Homo sapiens PPP6R3 Serine/threonine-protein phosphatase 6 regulatory subunit 3 (entries 1 to 255 of 767)

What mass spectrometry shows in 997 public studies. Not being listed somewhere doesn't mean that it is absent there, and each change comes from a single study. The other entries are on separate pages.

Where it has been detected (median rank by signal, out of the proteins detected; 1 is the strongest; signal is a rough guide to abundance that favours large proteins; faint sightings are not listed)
D283 Med cells | #430 of 9600 (1 study)
KBM-7 cells | #420 of 7500 (1 study)
LM2 cells | #440 of 7400 (1 study)
cultured breast cell line | #480 of 6900 (1 study)
JJN-3 cells | #560 of 8400 (1 study)
NALM-6 cells | #580 of 8100 (1 study)
MEL202 R625G-DEG cells | #570 of 7900 (1 study)
MDA-MB-231-LM2 cells | #520 of 5600 (1 study)
mammary xenograft tumor (Homo sapiens with Mus musculus) | #660 of 8100 (1 study)
MCF7 and T47D cells | #640 of 7400 (1 study)
iPSC-derived neuronal cells | #690 of 7600 (1 study)
OCI-Ly1 cells | #730 of 7900 (1 study)
ovarian clear cell carcinoma cells | #640 of 6100 (1 study)
naive pluripotent stem cells | #540 of 4300 (1 study)
NCI-H929 cells | #780 of 8500 (1 study)
KG-1a cells | #670 of 6000 (1 study)
pancreatic cancer cells | #690 of 6300 (3 studies, 210 to 1500)
SNU-C5 cells (Homo sapiens with Escherichia coli) | #850 of 9100 (1 study)
SU-DIPGXIII cells | #460 of 2600 (1 study)
Burkitt lymphoma tumor | #640 of 4900 (1 study)
blood | #550 of 3400 (1 study)
1BR3-hTERT cells | #820 of 7400 (1 study)
SNU-C5 cells | #880 of 8000 (1 study)
HCCLM3 cells | #770 of 5800 (1 study)
ACH-3P cells | #520 of 2600 (1 study)
NCI-H1568 cells | #900 of 7200 (1 study)
low-grade serous ovarian cancer cells | #630 of 3400 (1 study)
RERF-LC-KJ cells | #640 of 3300 (1 study)
RT-112 cells | #570 of 2600 (1 study)
SK-MEL-28 cells | #1200 of 11000 (1 study)
SW1990 cells | #950 of 7000 (1 study)
MCF7-TR cells | #650 of 3100 (1 study)
RC-K8 cells | #1000 of 7800 (1 study)
GAMG cells | #970 of 7000 (2 studies, 890 to 1000)
Ewing sarcoma xenograft tumors (Homo sapiens with Mus musculus) | #870 of 5600 (1 study)
kidney organoids | #760 of 4200 (1 study)
iPSC-derived neural cells | #1100 of 8300 (1 study)
A673 cells | #930 of 5900 (2 studies, 810 to 1000)
UM-UC-3 cells | #790 of 4100 (2 studies, 540 to 1100)
KG-1 cells | #960 of 6000 (1 study)
T2 cells | #860 of 4700 (1 study)
Mono-Mac-6 cells | #1000 of 6000 (1 study)
mesangial cells | #1100 of 6800 (1 study)
fibroblasts (Homo sapiens with Murine respirovirus) | #1100 of 7300 (1 study)
Hep3B2.1-7 cells | #1100 of 6600 (1 study)
OPM-2 cells | #1200 of 8100 (1 study)
MM6 cells | #1000 of 5900 (1 study)
iPSC-derived retinal pigment epithelium | #1200 of 7600 (1 study)
lymphoblastoid cells | #820 of 3600 (2 studies, 780 to 850)
TEX cells | #1100 of 6800 (1 study)
Huh7 cells (Homo sapiens with SARS coronavirus) | #1100 of 6500 (1 study)
H4 cells | #990 of 5100 (1 study)
SD-1 cells | #1100 of 5700 (1 study)
OECM-1 cells | #1100 of 6700 (1 study)
Kasumi-1 cells | #1000 of 5000 (2 studies, 880 to 1100)
U251 cells | #1000 of 5400 (3 studies, 970 to 2500)
nasal secretions | #530 of 1400 (1 study)
bone marrow reticulocytes | #590 of 1700 (1 study)
QBI-293 cells | #1200 of 7000 (1 study)
cancer cell lines | #1200 of 6900 (2 studies, 860 to 1500)
pancreatic stellate cells | #930 of 4200 (1 study)
RS4;11 cells | #1100 of 5800 (1 study)
hTERT RPE-1 cells | #1200 of 7100 (3 studies, 900 to 2000)
lymphoma cell lines | #1400 of 9100 (1 study)
ME-1 cells | #1100 of 5800 (1 study)
KM12L4a cells | #1100 of 5600 (1 study)
LS180 cells | #1500 of 11000 (1 study)
HFFF-TERT fibroblasts (Homo sapiens with human cytomegalovirus) | #1100 of 5800 (1 study)
SET-2 cells | #1200 of 5900 (1 study)
PLB-985 cells | #1200 of 5900 (1 study)
1321N1 cells | #1600 of 11000 (1 study)
SCaBER cells | #1100 of 5400 (1 study)
A549-ACE2 cells (Homo sapiens with Severe acute respiratory syndrome coronavirus 2) | #1100 of 5700 (3 studies, 1100 to 1900)
A549-hACE2 cells (Homo sapiens with Severe acute respiratory syndrome coronavirus 2) | #1200 of 6700 (1 study)
HFFF-TERT fibroblasts (Homo sapiens with Human betaherpesvirus 5) | #1300 of 7000 (2 studies, 1100 to 1500)
OVCAR-8 cells | #1200 of 6000 (3 studies, 880 to 1500)
OCI-AML5 cells | #1200 of 5900 (1 study)
SK-BR-3 cells | #1100 of 5700 (2 studies, 820 to 1500)
THP-1 macrophages (Homo sapiens with Vaccinia virus) | #1300 of 7200 (1 study)
THP-1 cells (Homo sapiens with Mycobacterium marinum) | #840 of 3100 (1 study)
NB1 cells | #1400 of 8300 (2 studies, 490 to 2300)
blastocyst | #1200 of 5800 (1 study)
A549-hACE2 cells | #1300 of 6700 (1 study)
embryoid bodies | #1300 of 7200 (1 study)
kidney tubular epithelial cells | #1500 of 9200 (1 study)
HEL92.1.7 cells | #1200 of 5800 (1 study)
OCI-AML2 cells | #1200 of 6100 (1 study)
LM3 cells | #1200 of 5300 (1 study)
ML-2 cells | #1200 of 5800 (1 study)
OCI-AML3 cells | #1100 of 5100 (2 studies, 1000 to 1300)
NB4 cells | #1100 of 4900 (2 studies, 1100 to 1200)
JeKo-1 cells | #1200 of 5500 (1 study)
UT-7 cells | #1200 of 5900 (1 study)
mammary epithelial and breast cancer cell lines | #1100 of 4300 (1 study)
lentoid bodies | #1500 of 8700 (1 study)
SaOS-2 cells | #1400 of 7000 (1 study)
A549 cells (Homo sapiens with Influenza B virus) | #1200 of 5300 (1 study)
foreskin fibroblasts | #1400 of 7200 (1 study)
A549 cells (Homo sapiens with Human adenovirus C serotype 5) | #1200 of 5600 (1 study)
Caco-2 cells (Homo sapiens with Severe acute respiratory syndrome coronavirus 2) | #1200 of 5100 (4 studies, 600 to 1500)
SK-N-BE(2) cells (Homo sapiens with Human alphaherpesvirus 3) | #1200 of 5600 (1 study)
Merkel cell carcinoma xenograft tumor (Homo sapiens with Mus musculus) | #1700 of 11000 (1 study)
pluripotent stem cell-derived neurons | #1100 of 4100 (1 study)
SK-MEL-2 cells | #1400 of 6600 (1 study)
LP-1 cells | #1500 of 8100 (1 study)
reticulocytes | #570 of 1200 (1 study)
iPSC-derived myoblasts | #1300 of 5700 (1 study)
SUIT-2 cells | #840 of 2500 (1 study)
LS1034 cells | #1500 of 7900 (1 study)
A549-ACE2 cells | #1300 of 5700 (3 studies, 1200 to 1900)
sperm | #1200 of 5000 (5 studies, 860 to 2600)
HEK293A cells | #1100 of 4400 (1 study)
SCC13 cells | #1100 of 4400 (1 study)
MDA-MB-468 cells | #1300 of 5600 (5 studies, 560 to 1600)
cervical squamous cell carcinoma cells | #1400 of 6300 (1 study)
VM-Cub-1 cells | #850 of 2400 (1 study)
NIH:OVCAR-3 cells | #1200 of 4900 (1 study)
A1847 cells | #1200 of 4400 (1 study)
Panc-1 cells | #1300 of 5900 (7 studies, 900 to 3300)
H460 cells | #1400 of 6500 (1 study)
BT-549 cells | #1500 of 7000 (3 studies, 1400 to 2000)
HUVEC-CS cells | #1400 of 5900 (1 study)
BT-474 cells | #1300 of 5800 (4 studies, 530 to 1700)
stem cell-derived cerebral organoids | #1300 of 5600 (1 study)
HEK293 Flp-In cells | #1600 of 8400 (1 study)
COR-L24 cells | #1600 of 8500 (1 study)
A2780 cells | #1500 of 7300 (3 studies, 1300 to 1600)
placenta barrier model | #1500 of 7000 (1 study)
SKM-1 cells | #1400 of 6000 (1 study)
iPSC-derived cardiac cells | #1500 of 6800 (1 study)
EOL-1 cells | #1400 of 5900 (1 study)
embryonic stem cells | #1500 of 7200 (5 studies, 740 to 2600)
HFFF-TERT fibroblasts (Homo sapiens with Vaccinia virus) | #1500 of 6900 (2 studies)
SW1710 cells | #910 of 2500 (1 study)
HPAC cells | #1200 of 4300 (2 studies)
HFFF-TERT fibroblasts | #1500 of 6900 (2 studies)
SH-SY5Y cells | #1600 of 7500 (13 studies, middle half 1400 to 2500)
HAP1 cells | #1500 of 7000 (12 studies, middle half 1200 to 1600)
colorectal cancer organoids | #1400 of 6200 (3 studies, 1200 to 1800)
Jurkat cells | #1400 of 6200 (17 studies, middle half 1300 to 1900)
SIG-M5 cells | #1400 of 5800 (1 study)
K029A cells | #1500 of 6600 (1 study)
T-ALL cells | #1600 of 7500 (1 study)
red blood cells | #530 of 840 (3 studies, 510 to 610)
MCF-7 cells | #1300 of 4600 (33 studies, middle half 870 to 1800)
stem cell-derived islets | #1300 of 4700 (1 study)
TT cells | #1700 of 8100 (1 study)
U-87 MG cells | #1600 of 7400 (3 studies, 940 to 3300)
LNCaP cells | #1500 of 6100 (6 studies, 1100 to 2300)
T24 cells | #1700 of 7700 (2 studies, 540 to 2800)
urothelial cells | #1600 of 7500 (1 study)
HCT116 cells | #1400 of 5700 (29 studies, middle half 1200 to 1700)
GP2d cells | #1500 of 6200 (1 study)
T47D cells | #1200 of 4300 (8 studies, middle half 980 to 1800)
cultured cancer cells | #1700 of 8300 (1 study)
urothelial cells (Homo sapiens with BK polyomavirus) | #1700 of 7500 (1 study)
IMR-90 cells | #1700 of 7500 (1 study)
Panc 10.05 cells | #1400 of 5500 (1 study)
induced pluripotent stem cells | #1700 of 7300 (17 studies, middle half 1100 to 2000)
WM239A cells | #1600 of 7200 (1 study)
testis | #1500 of 5700 (1 study)
T-REx-293 cells | #1600 of 7100 (2 studies, 1400 to 1800)
Caco-2 cells | #1400 of 4900 (6 studies, 760 to 1700)
RKO cells | #1500 of 5900 (7 studies, 990 to 2900)
pleura | #1500 of 5500 (1 study)
HEL cells | #1500 of 5500 (1 study)
HFFF2 cells (Homo sapiens with Human betaherpesvirus 5) | #1600 of 6800 (1 study)
U2OS cells | #1500 of 5900 (16 studies, middle half 1200 to 2400)
NCI-H1975 cells | #1500 of 5500 (2 studies, 1300 to 1600)
VCaP cells | #1600 of 6300 (2 studies, 980 to 2200)
PNT1A cells | #1400 of 5300 (1 study)
MNT-1 cells | #1500 of 5800 (2 studies, 840 to 2200)
IGROV1 cells | #1400 of 5200 (1 study)
OE33 cells | #1300 of 4600 (2 studies, 1000 to 1600)
PC-3 cells | #1500 of 5800 (10 studies, middle half 1300 to 1800)
Flp-In 293 cells | #1800 of 7700 (1 study)
bronchial epithelial cells (Homo sapiens with Severe acute respiratory syndrome coronavirus 2) | #1500 of 5400 (1 study)
MOLM-13 cells | #1400 of 4800 (4 studies, 1100 to 2700)
BT12 cells | #990 of 2400 (1 study)
bronchoalveolar lavage fluid | #1400 of 4600 (1 study)
cultured adipocytes | #1600 of 6000 (1 study)
MDA-MB-231 cells | #1400 of 4700 (33 studies, middle half 1200 to 1900)
osteosarcoma cells | #1700 of 7100 (1 study)
GSC456 glioblastoma stem cells | #1700 of 7000 (1 study)
SQ20B cells | #1200 of 3200 (1 study)
AsPC-1 cells | #1500 of 5300 (2 studies, 1200 to 1900)
DU145 cells | #1600 of 6200 (2 studies, 1600 to 1700)
fibroblasts (Homo sapiens with human cytomegalovirus) | #1700 of 6600 (1 study)
SNU-423 cells | #1700 of 6600 (1 study)
K562 cells | #1600 of 6100 (21 studies, middle half 1100 to 1800)
giant cell tumor of bone cells | #1800 of 7000 (1 study)
Ramos cells | #1600 of 5500 (4 studies, 1300 to 1800)
THP-1 cells (Homo sapiens with Semliki Forest virus) | #1500 of 4900 (1 study)
myocardium | #1600 of 6000 (1 study)
SW620 cells | #1700 of 6500 (5 studies, 930 to 2000)
92-1 cells | #1200 of 2900 (1 study)
HEK293T cells (Homo sapiens with Severe acute respiratory syndrome coronavirus 2) | #1500 of 5200 (1 study)
iPSC-derived cardiomyocyte differentiation culture | #1400 of 4400 (1 study)
retinal pigment epithelium | #1800 of 7100 (1 study)
trophoblast stem cells | #1500 of 5200 (2 studies, 590 to 2500)
U937 cells | #1700 of 6100 (4 studies, 910 to 2500)
HT-1080 cells | #1700 of 6200 (4 studies, 1300 to 2500)
iPSC-derived astrocytes (Homo sapiens with JC polyomavirus) | #1900 of 7600 (1 study)
HBEC3-KT cells | #1500 of 4600 (1 study)
H441 cells | #1900 of 7600 (3 studies, 1400 to 2200)
ALL-SIL cells | #1200 of 3300 (1 study)
PL-21 cells | #1600 of 5700 (1 study)
stem cell-derived cardiomyocyte aggregates | #1400 of 4000 (1 study)
HL-60 cells | #1600 of 5500 (4 studies, 710 to 2100)
CHME3 cells | #1300 of 3800 (1 study)
platelets | #1200 of 3300 (6 studies, 840 to 2200)
LPS141 cells | #1800 of 6600 (1 study)
Huh7 cells (Homo sapiens with MERS coronavirus) | #1800 of 6900 (1 study)
293T cells (Homo sapiens with Severe acute respiratory syndrome coronavirus 2) | #1900 of 7600 (1 study)
Capan-2 cells | #1300 of 3700 (2 studies, 1000 to 1600)
BeWo b30 cells | #1400 of 4000 (1 study)
synovial membrane | #1800 of 7000 (1 study)
SNU-475 cells | #710 of 1000 (1 study)
CCRF-CEM cells | #1300 of 3600 (1 study)
DLD-1 cells | #1500 of 4600 (7 studies, 1300 to 2500)
peripheral blood mononuclear cells | #1700 of 6100 (4 studies, 1500 to 2600)
MOLT-16 cells | #1300 of 3400 (1 study)
SW480 and SW620 cells | #1300 of 3700 (1 study)
N/TERT keratinocytes | #1500 of 4700 (1 study)
bladder cancer cell lines | #1600 of 4900 (1 study)
MOLT-4 cells | #1700 of 5600 (2 studies, 1400 to 1900)
NCI-H292 cells | #1700 of 6000 (1 study)
melanoma | #1900 of 7400 (2 studies, 1600 to 2300)
synovial fibroblasts | #1700 of 6000 (1 study)
H1975 cells | #1200 of 3000 (1 study)
telencephalic organoids | #1700 of 5900 (1 study)
HEK293T cells | #1700 of 5500 (41 studies, middle half 1300 to 2200)
brain organoids (Homo sapiens with Oropouche virus) | #1600 of 5200 (1 study)
bone marrow mesenchymal stromal cells | #1700 of 5800 (1 study)
HT-29 cells | #2000 of 7500 (5 studies, 1000 to 2700)
MKL-1 cells (Homo sapiens with Merkel cell polyomavirus) | #1400 of 3900 (1 study)
A549 cells (Homo sapiens with Severe acute respiratory syndrome coronavirus 2) | #1500 of 4100 (4 studies, 1100 to 2100)
dermal microvascular endothelial cells | #1900 of 6700 (2 studies, 1800 to 1900)
A431/CCKBR cells | #1400 of 3500 (1 study)
glioma stem cells | #1900 of 7000 (3 studies, 1500 to 2100)
skeletal muscle fibers | #1100 of 2400 (2 studies, 680 to 1600)
osteoblasts | #1900 of 7100 (1 study)
SUM159PT cells | #1700 of 5600 (5 studies, 830 to 2100)
P12-ICHIKAWA cells | #1300 of 3300 (1 study)
SK-N-BE(2) cells | #1900 of 6600 (2 studies, 1200 to 2500)
SW480 cells | #1900 of 6900 (7 studies, 1100 to 3300)
blood platelets | #1200 of 2600 (4 studies, 850 to 1300)
LX-2 cells | #2000 of 7300 (2 studies, 1600 to 2300)
JSQ-3 cells | #1300 of 3300 (1 study)
EBC-1 cells | #1600 of 5000 (2 studies, 1400 to 1900)
differentiated neural progenitor cells | #1800 of 5900 (1 study)
Huh7 cells | #2000 of 7200 (11 studies, middle half 1400 to 2100)
renal proximal tubular epithelial cells (Homo sapiens with BK polyomavirus) | #2000 of 7500 (1 study)
anterior lens capsule | #1700 of 5500 (1 study)
PL45 cells | #1200 of 2500 (1 study)